Homo sapiens SCO2 Protein SCO2 homolog, mitochondrial [O43819] (entries 1 to 265 of 531)

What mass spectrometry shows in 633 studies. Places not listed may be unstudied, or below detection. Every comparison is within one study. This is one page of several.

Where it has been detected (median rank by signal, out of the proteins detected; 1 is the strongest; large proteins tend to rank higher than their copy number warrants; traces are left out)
• iPSC-derived dopaminergic neurons — #300 of 8800 (1 study)
• KM12C cells — #1300 of 6800 (1 study)
• PEO1 cells — #1300 of 6300 (1 study)
• cultured adipocytes — #1300 of 6000 (1 study)
• OV231 cells — #1400 of 7200 (1 study)
• prostate tumor orthograft (Homo sapiens with Mus musculus) — #910 of 3000 (1 study)
• HL-60 cells — #1300 of 5500 (2 studies, 530 to 2200)
• VL-17A cells — #1500 of 6100 (1 study)
• IMR-90 cells — #1700 of 7500 (1 study)
• prostate cancer cells — #1700 of 7100 (3 studies, 800 to 4700)
• Merkel cell carcinoma xenograft tumor (Homo sapiens with Mus musculus) — #2100 of 11000 (1 study)
• intestine — #1100 of 2600 (1 study)
• CD4+ CAR-T cells — #1500 of 5100 (1 study)
• induced hepatocytes — #1600 of 5900 (1 study)
• LNCaP AI cells — #1800 of 6700 (1 study)
• SK-MEL-28 cells — #1800 of 7000 (2 studies, 1600 to 2000)
• QBI-293 cells — #1800 of 7000 (1 study)
• head and neck squamous cell carcinoma tumor — #2100 of 9200 (1 study)
• Huh7 cells (Homo sapiens with MERS coronavirus) — #1800 of 6900 (1 study)
• KM12SM cells — #1800 of 6700 (1 study)
• 22Rv1 cells — #1600 of 5200 (7 studies, 780 to 3300)
• OMM2.3 cells — #1300 of 3300 (1 study)
• T-REx-293 cells — #2000 of 7100 (2 studies, 1400 to 2600)
• NCI-H1975 cells — #2100 of 7900 (1 study)
• HEK293 Flp-In cells — #2200 of 8400 (1 study)
• MCF10A cells — #1900 of 6000 (8 studies, middle half 1700 to 2000)
• primary hepatocytes — #1800 of 5400 (2 studies, 1600 to 2000)
• Huh7 xenograft tumor (Homo sapiens with Mus musculus) — #1700 of 4400 (1 study)
• rectal cancer — #1600 of 4000 (1 study)
• SK-N-BE(2) cells — #2300 of 7600 (1 study)
• BE(2)-C cells — #2300 of 7400 (1 study)
• HEK293 cells — #2200 of 6600 (38 studies, middle half 1500 to 2800)
• osteosarcoma cells — #2300 of 7100 (1 study)
• coronary artery endothelial cells — #1900 of 4800 (2 studies, 1600 to 2200)
• SK-MEL-239 cells — #1900 of 4700 (1 study)
• colorectal adenoma — #2000 of 5200 (2 studies, 1600 to 2400)
• CuFi-5 cells — #1700 of 3700 (1 study)
• limbal epithelial stem cells — #1800 of 4100 (1 study)
• colon goblet cells — #2300 of 6800 (1 study)
• breast tumor — #2100 of 5700 (2 studies, 1200 to 3100)
• brown adipocytes — #1600 of 3100 (1 study)
• imBMEP-A cells — #1700 of 3500 (1 study)
• BLM cells — #2600 of 7700 (1 study)
• LS174T cells — #2300 of 6000 (1 study)
• K029A cells — #2400 of 6600 (1 study)
• MV4-11 cells — #2400 of 6700 (5 studies, 1300 to 3400)
• left ventricle myocardium — #1600 of 2800 (1 study)
• SK-BR-3 cells — #2000 of 4400 (2 studies)
• 1BR3-hTERT cells — #2600 of 7400 (1 study)
• HepaRG cells — #1500 of 2400 (1 study)
• keratinocytes — #1900 of 4000 (3 studies, 1900 to 2500)
• kidney tubules — #2200 of 5000 (1 study)
• hepatocyte spheroids — #1800 of 3400 (2 studies, 1600 to 2000)
• THP-1 cells (Homo sapiens with Semliki Forest virus) — #2200 of 4900 (1 study)
• pluripotent stem cells — #2300 of 5600 (1 study)
• SEM cells — #2800 of 8100 (1 study)
• GSC456 glioblastoma stem cells — #2600 of 7000 (1 study)
• hepatocytes — #1900 of 3500 (7 studies, 1500 to 2000)
• TEX cells — #2600 of 6800 (1 study)
• bone marrow mesenchymal stem cells — #2700 of 7100 (1 study)
• NB4 cells — #2500 of 6000 (1 study)
• SiHa cells (Homo sapiens with Human papillomavirus type 16) — #2000 of 3900 (1 study)
• N/TERT-1 keratinocytes — #2700 of 6900 (1 study)
• gastric cancer cell lines — #2800 of 7500 (1 study)
• MIA PaCa-2 cells — #2600 of 6100 (9 studies, middle half 2100 to 2800)
• AML cells — #2600 of 6300 (2 studies, 1800 to 3500)
• PLB-985 cells — #2600 of 5900 (1 study)
• RKO cells — #2800 of 7300 (3 studies, 1900 to 3100)
• BT-549 cells — #2800 of 7000 (3 studies, 1900 to 4200)
• RH36 cells — #2200 of 4300 (1 study)
• liver sinusoidal endothelial cells — #2800 of 6800 (1 study)
• microglia — #2900 of 7200 (1 study)
• RPE1 cells — #2400 of 5100 (2 studies, 2100 to 2700)
• HEK293T cells — #2600 of 5700 (28 studies, middle half 1900 to 3100)
• MCF7 and T47D cells — #2900 of 7400 (1 study)
• bladder cancer cell lines — #2400 of 4900 (1 study)
• granulosa cells — #2300 of 4600 (3 studies, 1900 to 3300)
• pancreatic cancer cells — #2600 of 5900 (2 studies, 1900 to 3300)
• mammary xenograft tumor (Homo sapiens with Mus musculus) — #3100 of 8100 (1 study)
• SK-MEL-147 cells — #3000 of 8000 (1 study)
• HSMM-C3 cells — #2200 of 4100 (1 study)
• KG-1 cells — #2700 of 6000 (1 study)
• liver — #2400 of 4800 (16 studies, middle half 2200 to 2900)
• OV81.2 cells — #2900 of 7200 (1 study)
• NCI-H929 cells — #3200 of 8500 (1 study)
• osteoblasts — #2900 of 7100 (1 study)
• H4 neuroglioma cells — #2000 of 3500 (1 study)
• HT-29 cells — #3000 of 7500 (3 studies, 2100 to 5100)
• proximal tubular epithelial cells — #2700 of 6400 (1 study)
• 451Lu cells — #2200 of 4000 (1 study)
• PC-3 cells — #3000 of 7500 (5 studies, 2200 to 4700)
• SW1463 cells — #3200 of 8600 (1 study)
• intestinal organoid monolayers (Homo sapiens with microbial community) — #2800 of 6300 (1 study)
• HepG2 cells — #2800 of 6700 (17 studies, middle half 2200 to 3100)
• SK-OV-3 cells — #2300 of 4400 (2 studies, 2000 to 2600)
• monocyte-derived macrophages — #2700 of 6300 (2 studies, 2100 to 3400)
• LNCaP cells — #2700 of 6000 (7 studies, 1100 to 3400)
• HT-1080 cells — #3100 of 8200 (3 studies, 2100 to 3900)
• HPAF-II cells — #2000 of 3400 (2 studies, 1100 to 3000)
• C3A cells — #2000 of 3400 (1 study)
• colon mucosa — #2400 of 4600 (2 studies, 2300 to 2400)
• colon — #2300 of 4400 (4 studies, 1800 to 2800)
• skin tumor — #2800 of 6500 (1 study)
• jejunal enterocytes — #2800 of 6200 (1 study)
• liver spheroids — #2700 of 5900 (1 study)
• valve interstitial cells — #3100 of 7600 (1 study)
• brain — #2400 of 4700 (3 studies, 1800 to 4200)
• hepatic stellate cells — #2800 of 6400 (1 study)
• Kasumi-1 cells — #2600 of 5200 (2 studies, 2200 to 2900)
• H441 cells — #3100 of 7600 (3 studies, 1200 to 5400)
• SNU-C5 cells (Homo sapiens with Escherichia coli) — #3400 of 9100 (1 study)
• bone marrow plasma cells — #2500 of 4900 (2 studies, 1500 to 3600)
• giant cell tumor of bone cells — #3000 of 7000 (1 study)
• OCI-AML5 cells — #2800 of 5900 (1 study)
• EOL-1 cells — #2800 of 5900 (1 study)
• UPMD2 cells — #2000 of 3200 (1 study)
• HFFF2 cells — #3000 of 6700 (1 study)
• HaCaT cells — #3400 of 9000 (2 studies, 3100 to 3700)
• cardiac organoids — #2600 of 5000 (2 studies, 910 to 4200)
• dermal lymphatic endothelial cells — #2500 of 4600 (1 study)
• THP-1 macrophages — #2700 of 5600 (4 studies, 2100 to 4900)
• SNU-C5 cells — #3300 of 8000 (1 study)
• A549 cells — #3100 of 7300 (18 studies, middle half 2500 to 4000)
• SK-N-BE(2)-C cells — #2500 of 4700 (1 study)
• THP-1 cells — #2800 of 5900 (12 studies, middle half 1900 to 3200)
• AC16 cells (Homo sapiens with Severe acute respiratory syndrome coronavirus 2) — #2400 of 4400 (1 study)
• kidney — #2700 of 5400 (2 studies, 1700 to 3800)
• HCT116 cells — #2900 of 6000 (23 studies, middle half 2700 to 3400)
• adrenal gland — #3100 of 6900 (2 studies, 1400 to 4800)
• Hep3B2.1-7 cells — #3000 of 6600 (1 study)
• colorectal cancer organoids — #2900 of 6200 (1 study)
• OVCAR-8 cells — #3000 of 6300 (2 studies, 2500 to 3400)
• Huh7 cells (Homo sapiens with SARS coronavirus) — #3000 of 6500 (1 study)
• HMy2.C1R cells — #3300 of 7700 (1 study)
• kidney cortex — #2500 of 4600 (2 studies, 2200 to 2900)
• left ventricle — #3000 of 6200 (3 studies, 2600 to 3400)
• SD-1 cells — #2800 of 5700 (1 study)
• stem cell-derived islets — #2600 of 4700 (1 study)
• CA1 region of hippocampus — #2700 of 5300 (1 study)
• colon organoids — #3200 of 7500 (1 study)
• WM239A cells — #3200 of 7200 (1 study)
• MCF-7 cells — #3300 of 7600 (10 studies, middle half 3300 to 4000)
• temporal cortex — #2600 of 4800 (2 studies, 2400 to 2900)
• kidney tubulointerstitium — #3100 of 6800 (1 study)
• iPSC-derived astrocytes — #3100 of 6900 (2 studies, 3000 to 3300)
• OVCAR-3 cells — #3500 of 8700 (2 studies, 2900 to 4100)
• OE33 cells — #2800 of 5500 (1 study)
• HFFF2 cells (Homo sapiens with Human betaherpesvirus 5) — #3100 of 6800 (1 study)
• pericytes — #3100 of 6500 (1 study)
• MM.1S cells — #2900 of 5600 (6 studies, 1700 to 5200)
• HPAC cells — #3000 of 6100 (1 study)
• Calu-3 cells — #3300 of 7400 (2 studies, 2900 to 3700)
• naive pluripotent stem cells — #2500 of 4300 (1 study)
• soleus muscle — #2300 of 3600 (1 study)
• cerebral cortex — #3000 of 6100 (2 studies, 2800 to 3200)
• HEK293T cells (Homo sapiens with Severe acute respiratory syndrome coronavirus 2) — #2800 of 5200 (1 study)
• cultured cancer cells — #3500 of 8300 (1 study)
• entorhinal cortex — #2700 of 4800 (1 study)
• Panc-1 cells — #3100 of 6600 (5 studies, 2800 to 4100)
• RPMI 8226 cells — #2700 of 4900 (1 study)
• iPSC-derived neurons — #3300 of 7500 (4 studies, 2000 to 4800)
• T-ALL cells — #3300 of 7500 (1 study)
• NCI-H292 cells — #3000 of 6000 (1 study)
• HAP1 cells — #3300 of 7100 (8 studies, middle half 2800 to 3400)
• DLD-1 cells — #3700 of 8900 (3 studies, 3100 to 5000)
• pancreas — #3100 of 6200 (3 studies, 2700 to 4200)
• nasal mucosa — #2400 of 4000 (1 study)
• T47D cells — #3000 of 5900 (3 studies, 2100 to 3000)
• pericytes (Homo sapiens with Severe acute respiratory syndrome coronavirus 2) — #3100 of 6500 (1 study)
• Huh7 cells — #3300 of 7400 (9 studies, middle half 2400 to 3800)
• pericytes (Homo sapiens with Human immunodeficiency virus 1 with Severe acute respiratory syndrome coronavirus 2) — #3100 of 6500 (1 study)
• CD8+ CAR-T cells — #3100 of 6400 (1 study)
• D283 Med cells — #3800 of 9600 (1 study)
• MD55A3 cells — #3400 of 7700 (1 study)
• SIG-M5 cells — #3000 of 5800 (1 study)
• hippocampus — #2900 of 5300 (1 study)
• A2780 cells — #3400 of 7600 (2 studies, 3000 to 3800)
• T cells — #2700 of 4800 (2 studies, 2600 to 2800)
• trophectoderm-like cells — #3700 of 8600 (1 study)
• Hs 578T cells — #3000 of 5800 (1 study)
• A549 cells (Homo sapiens with Influenza A virus) — #3700 of 8600 (3 studies, 3300 to 3900)
• MEG-01 cells — #3400 of 7300 (2 studies)
• A549-ACE2 cells — #3000 of 5700 (3 studies, 2200 to 3400)
• A549-ACE2 cells (Homo sapiens with Severe acute respiratory syndrome-related coronavirus) — #3000 of 5700 (1 study)
• SW480 cells — #3400 of 7400 (4 studies, 2300 to 5400)
• 293T cells (Homo sapiens with Severe acute respiratory syndrome coronavirus 2) — #3500 of 7600 (1 study)
• SW1990 cells — #3300 of 7000 (1 study)
• T2 cells — #2700 of 4700 (1 study)
• renal proximal tubular epithelial cells — #3500 of 7500 (1 study)
• renal proximal tubular epithelial cells (Homo sapiens with BK polyomavirus) — #3500 of 7500 (1 study)
• heart — #2600 of 4200 (1 study)
• perirhinal cortex — #2800 of 4900 (1 study)
• cancer cell lines — #3300 of 6900 (2 studies, 2800 to 3900)
• intracellular in epithelial cells (Pseudomonas aeruginosa with Homo sapiens) — #2600 of 4200 (1 study)
• subcutaneous adipose tissue — #2800 of 4800 (2 studies, 2500 to 3100)
• transplanted colon organoids — #2800 of 4700 (1 study)
• SKM-1 cells — #3100 of 6000 (1 study)
• astrocytes — #2800 of 4800 (2 studies, 2400 to 3200)
• 293T cells — #3500 of 7600 (1 study)
• Huh7 cells (Homo sapiens with Severe acute respiratory syndrome coronavirus 2) — #3100 of 5900 (2 studies, 2800 to 3400)
• VCaP cells — #3200 of 6300 (2 studies, 3000 to 3400)
• heart left ventricle — #3300 of 6800 (2 studies, 3300 to 3400)
• bile duct — #2800 of 4600 (1 study)
• SUM159PT cells — #3000 of 5600 (3 studies, 2400 to 4100)
• U-87 MG cells — #3600 of 7900 (2 studies, 3300 to 4000)
• Calu-3 cells (Homo sapiens with Severe acute respiratory syndrome coronavirus 2) — #3500 of 7400 (3 studies, 2900 to 4000)
• U-937 cells — #2900 of 5100 (2 studies, 2800 to 3000)
• HPNE cells — #2900 of 4900 (1 study)
• myocardium — #3200 of 6000 (1 study)
• cerebral organoids — #3600 of 7800 (1 study)
• prefrontal cortex — #3800 of 8500 (1 study)
• Caco-2 cells — #3400 of 6800 (3 studies, 1900 to 4400)
• iPSC-derived cardiomyocytes — #3300 of 6300 (4 studies, 2000 to 4500)
• NCI-H2030 cells — #3100 of 5600 (2 studies, 2800 to 3400)
• urothelial tumoroids — #2600 of 3800 (1 study)
• fibroblasts — #3600 of 7500 (2 studies, 2700 to 4500)
• A431 cells — #3700 of 8000 (2 studies, 3500 to 3900)
• leukemic stem/progenitor cells — #3700 of 7800 (1 study)
• H1299 cells — #3600 of 7500 (2 studies, 1800 to 5400)
• SW620 cells — #3400 of 6800 (3 studies, 2200 to 4800)
• A549-ACE2 cells (Homo sapiens with Severe acute respiratory syndrome coronavirus 2) — #3200 of 5700 (3 studies, 2200 to 3400)
• iPSC-derived macrophages — #2600 of 3700 (3 studies, 2000 to 2800)
• HCCLM3 cells — #3200 of 5800 (1 study)
• Ramos cells — #3400 of 6700 (2 studies, 2800 to 4100)
• cardiac endothelial cells — #3900 of 8400 (1 study)
• blood outgrowth endothelial cells — #3800 of 8300 (1 study)
• bronchial epithelial cells (Homo sapiens with Severe acute respiratory syndrome-related coronavirus) — #3100 of 5400 (1 study)
• KM12 cells — #3200 of 5500 (2 studies, 2000 to 4300)
• Panc 10.05 cells — #3200 of 5500 (1 study)
• OCI-AML2 cells — #3100 of 5200 (2 studies, 2600 to 3500)
• dermal fibroblasts — #3400 of 6100 (4 studies, 2200 to 4200)
• cervical squamous cell carcinoma cells — #3400 of 6300 (1 study)
• MOLM-13 cells — #3700 of 7600 (2 studies, 3100 to 4400)
• esophagus — #3300 of 5800 (3 studies, 2000 to 3300)
• endothelial colony forming cells — #3900 of 8300 (1 study)
• PL-21 cells — #3300 of 5700 (1 study)
• MDA-MB-468 cells — #3500 of 6700 (3 studies, 3400 to 4200)
• OCI-AML3 cells — #2800 of 4300 (3 studies, 2300 to 2900)
• OECM-1 cells — #3500 of 6700 (1 study)
• KMS-34 cells — #3000 of 4700 (1 study)
• patient-derived tumoroids — #3500 of 6600 (1 study)
• ML-2 cells — #3300 of 5800 (1 study)
• SKOV3-IP1 cells — #3500 of 6300 (1 study)
• A549 cells (Homo sapiens with Human adenovirus C serotype 5) — #3300 of 5600 (1 study)
• interventricular septum — #3200 of 5400 (1 study)
• RS4;11 cells — #3300 of 5800 (1 study)
• aortic endothelial cells — #4100 of 8600 (1 study)
• foreskin fibroblasts — #3700 of 7200 (1 study)
• lung endothelial cells — #4100 of 8500 (1 study)
• left atrium — #3200 of 5300 (1 study)
• HCT-15 cells — #3400 of 5900 (2 studies, 3200 to 3600)
• PSN1 cells — #4200 of 8900 (1 study)
• AGS cells — #3200 of 5300 (3 studies, 2900 to 3800)
• synovial membrane — #3700 of 7000 (1 study)
• low-grade serous ovarian carcinoma cell lines — #3300 of 5500 (1 study)
• jejunal enteroids — #3600 of 6700 (1 study)
• skin fibroblasts — #3300 of 5700 (3 studies, 2000 to 3800)
• kidney endothelial cells — #4100 of 8500 (1 study)
• right atrium — #3200 of 5200 (2 studies, 3100 to 3300)
• astrocytes (Homo sapiens with Severe acute respiratory syndrome coronavirus 2) — #3300 of 5600 (1 study)
• UT-7 cells — #3400 of 5900 (1 study)
• LM2 cells — #3800 of 7400 (1 study)
• AsPC-1 cells — #3700 of 6700 (1 study)
• peripheral blood mononuclear cells — #3700 of 6600 (1 study)
• HMC3 cells — #4000 of 8100 (2 studies, 3500 to 4600)